**60S ribosomal protein L34 (rpl34) in Salmo salar**

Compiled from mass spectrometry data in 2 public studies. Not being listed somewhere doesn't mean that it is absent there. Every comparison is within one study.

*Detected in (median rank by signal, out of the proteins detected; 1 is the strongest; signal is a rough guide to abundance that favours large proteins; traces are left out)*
• pituitary gland — no. 490 of 9400 (1 study)
• skin mucus — no. 280 of 860 (1 study)
• telencephalon — no. 1400 of 9700 (1 study)
• optic tectum — no. 3100 of 9400 (1 study)
• cerebellum — no. 4200 of 9300 (1 study)
• medulla oblongata — no. 4900 of 9100 (1 study)